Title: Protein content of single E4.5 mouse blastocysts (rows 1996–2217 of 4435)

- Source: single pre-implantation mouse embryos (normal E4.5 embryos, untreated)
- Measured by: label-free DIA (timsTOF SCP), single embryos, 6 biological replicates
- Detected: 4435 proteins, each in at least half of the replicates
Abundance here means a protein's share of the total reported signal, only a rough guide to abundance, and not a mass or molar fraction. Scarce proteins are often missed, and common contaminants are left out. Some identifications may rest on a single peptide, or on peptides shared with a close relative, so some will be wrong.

Rank,Gene,Name,Share (ppm),Seen in
1996,Prpsap2,Phosphoribosyl pyrophosphate synthase-associated protein 2,67,6/6
1997,Wbp2,WW domain-binding protein 2,67,6/6
1998,Thoc6,THO complex subunit 6 homolog,67,6/6
1999,Crygd/Cryge/Crygf,Gamma-crystallin D,67,4/6
2000,Ccdc47,PAT complex subunit CCDC47,67,6/6
2001,Pard3,Partitioning defective 3 homolog,67,6/6
2002,Hspbp1,Hsp70-binding protein 1,67,5/6
2003,Lpp,Lipoma-preferred partner homolog,67,6/6
2004,Iap,IgE-binding protein,67,6/6
2005,Knop1,Lysine-rich nucleolar protein 1,67,5/6
2006,Pabpc6,Polyadenylate-binding protein,67,6/6
2007,Smad7,Mothers against decapentaplegic homolog 7,67,6/6
2008,Itsn1,Intersectin-1,67,6/6
2009,Snrpb2,U2 small nuclear ribonucleoprotein B'',67,6/6
2010,Rrp8,Ribosomal RNA-processing protein 8,67,5/6
2011,Spcs2,Signal peptidase complex subunit 2,67,5/6
2012,Atn1,Atrophin-1,67,6/6
2013,Snx18,Sorting nexin-18,66,5/6
2014,Rfc4,Replication factor C subunit 4,66,6/6
2015,Hnrnph2,Heterogeneous nuclear ribonucleoprotein H2,66,6/6
2016,Ube2z,Ubiquitin-conjugating enzyme E2 Z,66,6/6
2017,Lyar,Cell growth-regulating nucleolar protein,66,6/6
2018,Nudt14,Uridine diphosphate glucose pyrophosphatase NUDT14,66,6/6
2019,Pecr,Peroxisomal trans-2-enoyl-CoA reductase,66,6/6
2020,Ppwd1,Peptidylprolyl isomerase domain and WD repeat-containing protein 1,66,6/6
2021,Lsr,Lipolysis-stimulated lipoprotein receptor,66,5/6
2022,Ntan1,Protein N-terminal asparagine amidohydrolase,66,6/6
2023,Stam2,Signal transducing adapter molecule 2,66,6/6
2024,Stx7,Syntaxin-7,66,6/6
2025,Ddx55,ATP-dependent RNA helicase DDX55,66,4/6
2026,Eml2,Echinoderm microtubule-associated protein-like 2,66,6/6
2027,Ubl4a,Ubiquitin-like protein 4A,66,6/6
2028,Mtx1,Metaxin-1,66,6/6
2029,Sorbs1,Sorbin and SH3 domain-containing protein 1,66,6/6
2030,Q91Z58,Uncharacterized protein C6orf132 homolog,66,6/6
2031,Ermp1,Endoplasmic reticulum metallopeptidase 1,66,6/6
2032,Septin8,Septin-8,65,6/6
2033,Prmt6,Protein arginine N-methyltransferase 6,65,6/6
2034,Ppp4r1,Serine/threonine-protein phosphatase 4 regulatory subunit 1,65,6/6
2035,Cers2,Ceramide synthase 2,65,6/6
2036,Asah1,Acid ceramidase,65,6/6
2037,Camk1,Calcium/calmodulin-dependent protein kinase type 1,65,6/6
2038,Nedd4,E3 ubiquitin-protein ligase NEDD4,65,6/6
2039,Scrib,Protein scribble homolog,65,6/6
2040,Parg,Poly(ADP-ribose) glycohydrolase,65,6/6
2041,Rnf181,E3 ubiquitin-protein ligase RNF181,65,6/6
2042,Ctsl,Procathepsin L,65,6/6
2043,Rpl22l1,Ribosomal protein eL22-like 1,65,6/6
2044,Tle3,Transducin-like enhancer protein 3,65,6/6
2045,Sp9,Transcription factor Sp9,65,4/6
2046,Lnpk,Endoplasmic reticulum junction formation protein lunapark,65,6/6
2047,Cops6,COP9 signalosome complex subunit 6,65,6/6
2048,Atg7,Ubiquitin-like modifier-activating enzyme ATG7,65,6/6
2049,Heatr3,HEAT repeat-containing protein 3,65,6/6
2050,Thoc3,THO complex subunit 3,65,6/6
2051,Llgl2,LLGL scribble cell polarity complex component 2,65,6/6
2052,Mtrr,Methionine synthase reductase,65,6/6
2053,Ilk,Scaffold protein ILK,65,6/6
2054,Mrps26,Small ribosomal subunit protein mS26,64,5/6
2055,Mrpl27,Large ribosomal subunit protein bL27m,64,6/6
2056,Vti1b,Vesicle transport through interaction with t-SNAREs homolog 1B,64,6/6
2057,Hras,GTPase HRas,64,5/6
2058,Mrpl41,Large ribosomal subunit protein mL41,64,6/6
2059,Cox6b1,Cytochrome c oxidase subunit 6B1,64,5/6
2060,Dera,Deoxyribose-phosphate aldolase,64,6/6
2061,Nipsnap3b,Protein NipSnap homolog 3B,64,6/6
2062,Ubap1,Ubiquitin-associated protein 1,64,6/6
2063,Strip1,Striatin-interacting protein 1,64,6/6
2064,Brd3,Bromodomain-containing protein 3,64,5/6
2065,Cisd1,CDGSH iron-sulfur domain-containing protein 1,64,6/6
2066,Cyth2,Cytohesin-2,64,6/6
2067,Ppp2r1b,Serine/threonine-protein phosphatase 2A 65 kDa regulatory subunit A beta isoform,64,6/6
2068,Prpf8,Pre-mRNA-processing-splicing factor 8,64,6/6
2069,Dnmt3a,DNA (cytosine-5)-methyltransferase 3A,64,6/6
2070,Pdp2,"[Pyruvate dehydrogenase [acetyl-transferring]]-phosphatase 2, mitochondrial",64,6/6
2071,Thoc7,THO complex subunit 7 homolog,64,5/6
2072,Chchd2,Coiled-coil-helix-coiled-coil-helix domain-containing protein 2,64,6/6
2073,Pithd1,PITH domain-containing protein 1,64,6/6
2074,Tbcd,Tubulin-specific chaperone D,63,6/6
2075,Ppp1r8,Nuclear inhibitor of protein phosphatase 1,63,6/6
2076,Spryd4,SPRY domain-containing protein 4,63,6/6
2077,Usp8,Ubiquitin carboxyl-terminal hydrolase 8,63,6/6
2078,Ppp5c,Serine/threonine-protein phosphatase 5,63,6/6
2079,Sh3bgr,SH3 domain-binding glutamic acid-rich protein,63,4/6
2080,Ctdp1,RNA polymerase II subunit A C-terminal domain phosphatase,63,6/6
2081,Luc7l2,Putative RNA-binding protein Luc7-like 2,63,6/6
2082,Aak1,AP2 associated kinase 1,63,6/6
2083,Xrcc6,X-ray repair cross-complementing protein 6,63,6/6
2084,Nosip,Nitric oxide synthase-interacting protein,63,6/6
2085,Pnpt1,"Polyribonucleotide nucleotidyltransferase 1, mitochondrial",63,6/6
2086,C1qbp,"Complement component 1 Q subcomponent-binding protein, mitochondrial",63,6/6
2087,Pisd,"Phosphatidylserine decarboxylase proenzyme, mitochondrial",63,6/6
2088,Dmgdh,"Dimethylglycine dehydrogenase, mitochondrial",63,6/6
2089,Taco1,Translational activator of cytochrome c oxidase 1,63,6/6
2090,Adprh,ADP-ribosylhydrolase ARH1,62,6/6
2091,Pgm2,Phosphopentomutase,62,6/6
2092,Cdk4,Cyclin-dependent kinase 4,62,6/6
2093,Cul4b,Cullin-4B,62,6/6
2094,Epcam,Epithelial cell adhesion molecule,62,6/6
2095,Ndufa5,NADH dehydrogenase [ubiquinone] 1 alpha subcomplex subunit 5,62,5/6
2096,Cdc42bpb,Serine/threonine-protein kinase MRCK beta,62,6/6
2097,Ap3s2,AP-3 complex subunit sigma-2,62,6/6
2098,Efl1,Elongation factor-like GTPase 1,62,6/6
2099,Pdxdc1,Pyridoxal-dependent decarboxylase domain-containing protein 1,62,5/6
2100,Pycr2,Pyrroline-5-carboxylate reductase 2,62,6/6
2101,Surf6,Surfeit locus protein 6,62,6/6
2102,Ncapd2,Condensin complex subunit 1,62,6/6
2103,Srsf4,Serine/arginine-rich splicing factor 4,62,5/6
2104,Fnbp4,Formin-binding protein 4,62,5/6
2105,Clasp2,CLIP-associating protein 2,62,6/6
2106,Pdlim4,PDZ and LIM domain protein 4,62,6/6
2107,Riox1,Ribosomal oxygenase 1,62,6/6
2108,Ltv1,Protein LTV1 homolog,62,6/6
2109,Cggbp1,CGG triplet repeat-binding protein 1,62,5/6
2110,Mrpl46,Large ribosomal subunit protein mL46,62,6/6
2111,Coq9,"Ubiquinone biosynthesis protein COQ9, mitochondrial",62,6/6
2112,Acot13,Acyl-coenzyme A thioesterase 13,62,6/6
2113,Cth,Cystathionine gamma-lyase,62,6/6
2114,Rbm34,RNA-binding protein 34,62,5/6
2115,Mpst,3-mercaptopyruvate sulfurtransferase,61,6/6
2116,Pals2,Protein PALS2,61,6/6
2117,Spout1,28S rRNA (uridine-N(3))-methyltransferase,61,6/6
2118,Pdzd11,PDZ domain-containing protein 11,61,6/6
2119,Safb2,Scaffold attachment factor B2,61,5/6
2120,Tbc1d32,Protein broad-minded,61,6/6
2121,Mrpl50,Large ribosomal subunit protein mL50,61,5/6
2122,Arhgef18,Rho guanine nucleotide exchange factor 18,61,6/6
2123,Zc3h4,Zinc finger CCCH domain-containing protein 4,61,6/6
2124,Ubl5,Ubiquitin-like protein 5,61,5/6
2125,Fam177a1,Protein FAM177A1,61,6/6
2126,Utp14a,U3 small nucleolar RNA-associated protein 14 homolog A,61,6/6
2127,Tbcb,Tubulin-folding cofactor B,61,6/6
2128,Fkbp5,Peptidyl-prolyl cis-trans isomerase FKBP5,61,6/6
2129,Morf4l1,Mortality factor 4-like protein 1,61,6/6
2130,Mospd2,Motile sperm domain-containing protein 2,61,3/6
2131,Bpnt1,"3'(2'),5'-bisphosphate nucleotidase 1",60,6/6
2132,Cdc40,Pre-mRNA-processing factor 17,60,6/6
2133,Gnl1,Guanine nucleotide-binding protein-like 1,60,6/6
2134,Dnaaf5,Dynein axonemal assembly factor 5,60,6/6
2135,Mta2,Metastasis-associated protein MTA2,60,6/6
2136,Golm1,Golgi membrane protein 1,60,5/6
2137,Lsm14b,Protein LSM14 homolog B,60,5/6
2138,Ppp1r9b,Neurabin-2,60,6/6
2139,Stn1,CST complex subunit STN1,60,6/6
2140,Zc3h14,Zinc finger CCCH domain-containing protein 14,60,6/6
2141,Tfip11,Tuftelin-interacting protein 11,60,6/6
2142,Smim20,Small integral membrane protein 20,60,5/6
2143,Bend3,BEN domain-containing protein 3,60,6/6
2144,Pde12,"2',5'-phosphodiesterase 12",60,6/6
2145,Fntb,Protein farnesyltransferase subunit beta,60,6/6
2146,Ptprf,Receptor-type tyrosine-protein phosphatase F,60,6/6
2147,Skt,Sickle tail protein,60,6/6
2148,Mrpl58,Large ribosomal subunit protein mL62,60,6/6
2149,Copz1,Coatomer subunit zeta-1,60,6/6
2150,Aars2,"Alanine--tRNA ligase, mitochondrial",60,6/6
2151,Gclc,Glutamate--cysteine ligase catalytic subunit,59,6/6
2152,Hmgb3,High mobility group protein B3,59,6/6
2153,Tbx3,T-box transcription factor TBX3,59,5/6
2154,Ngdn,Neuroguidin,59,6/6
2155,Las1l,Ribosomal biogenesis protein LAS1L,59,6/6
2156,Or12j5,Olfactory receptor 536,59,4/6
2157,Srek1,Splicing regulatory glutamine/lysine-rich protein 1,59,6/6
2158,Cpox,"Oxygen-dependent coproporphyrinogen-III oxidase, mitochondrial",59,6/6
2159,Nhlrc2,NHL repeat-containing protein 2,59,6/6
2160,Gosr2,Golgi SNAP receptor complex member 2,59,6/6
2161,Lamb2,Laminin subunit beta-2,59,6/6
2162,Rbm6,RNA binding motif protein 6,59,6/6
2163,Atg3,Ubiquitin-like-conjugating enzyme ATG3,59,6/6
2164,Pik3c2a,Phosphatidylinositol 4-phosphate 3-kinase C2 domain-containing subunit alpha,59,6/6
2165,Golga5,Golgin subfamily A member 5,59,6/6
2166,Ppp6c,Serine/threonine-protein phosphatase 6 catalytic subunit,59,6/6
2167,Mrpl43,Large ribosomal subunit protein mL43,59,5/6
2168,Crot,Peroxisomal carnitine O-octanoyltransferase,59,6/6
2169,Fkbp9,Peptidyl-prolyl cis-trans isomerase FKBP9,59,6/6
2170,Arf6,ADP-ribosylation factor 6,59,6/6
2171,Itgb6,Integrin beta-6,59,4/6
2172,Arvcf,Splicing regulator ARVCF,59,6/6
2173,Sirt2,NAD-dependent protein deacetylase sirtuin-2,58,6/6
2174,Apoe,Apolipoprotein E,58,5/6
2175,Ptges,Prostaglandin E synthase,58,6/6
2176,Cope,Coatomer subunit epsilon,58,6/6
2177,Sde2,Splicing regulator SDE2,58,6/6
2178,Tdh,"L-threonine 3-dehydrogenase, mitochondrial",58,5/6
2179,Casp6,Caspase-6,58,6/6
2180,Nup54,Nuclear pore complex protein Nup54,58,6/6
2181,Lmtk2,Serine/threonine-protein kinase LMTK2,58,5/6
2182,Ndufa7,NADH dehydrogenase [ubiquinone] 1 alpha subcomplex subunit 7,58,6/6
2183,Rab31,Ras-related protein Rab-31,58,6/6
2184,Washc1,WASH complex subunit 1,58,6/6
2185,Arl2,ADP-ribosylation factor-like protein 2,58,6/6
2186,Mrpl57,Large ribosomal subunit protein mL63,58,6/6
2187,Ints12,Integrator complex subunit 12,58,5/6
2188,Cyp51a1,Lanosterol 14-alpha demethylase,58,6/6
2189,Crybg2,Crystallin beta-gamma domain containing 2,57,6/6
2190,Ptk2,Focal adhesion kinase 1,57,6/6
2191,Col4a1,Collagen alpha-1(IV) chain,57,5/6
2192,Hsd17b6,17-beta-hydroxysteroid dehydrogenase type 6,57,6/6
2193,Rps24,Small ribosomal subunit protein eS24,57,6/6
2194,Rpn2,Dolichyl-diphosphooligosaccharide--protein glycosyltransferase subunit 2,57,6/6
2195,Srpra,Signal recognition particle receptor subunit alpha,57,6/6
2196,Chordc1,Cysteine and histidine-rich domain-containing protein 1,57,6/6
2197,Praf2,PRA1 family protein 2,57,6/6
2198,Wdtc1,WD and tetratricopeptide repeats protein 1,57,6/6
2199,Dcakd,Dephospho-CoA kinase domain-containing protein,57,6/6
2200,Esd,S-formylglutathione hydrolase,57,6/6
2201,Rimoc1,RAB7A-interacting MON1-CCZ1 complex subunit 1,57,6/6
2202,Synj1,Synaptojanin-1,57,6/6
2203,Sdad1,Protein SDA1 homolog,57,5/6
2204,Prrc2b,Protein PRRC2B,57,6/6
2205,Zmpste24,CAAX prenyl protease 1 homolog,57,6/6
2206,Nhsl3,NHS-like protein 3,57,6/6
2207,Nob1,RNA-binding protein NOB1,57,6/6
2208,Cpsf7,Cleavage and polyadenylation specificity factor subunit 7,57,6/6
2209,Arfip1,Arfaptin-1,57,6/6
2210,Cfap20,Cilia- and flagella-associated protein 20,57,6/6
2211,Cnot1,CCR4-NOT transcription complex subunit 1,57,6/6
2212,Pola2,DNA polymerase alpha subunit B,56,6/6
2213,Parn,Poly(A)-specific ribonuclease PARN,56,6/6
2214,Dazap1,DAZ-associated protein 1,56,6/6
2215,Tax1bp3,Tax1-binding protein 3,56,6/6
2216,Dis3,Exosome complex exonuclease RRP44,56,6/6
2217,Sap30bp,SAP30-binding protein,56,6/6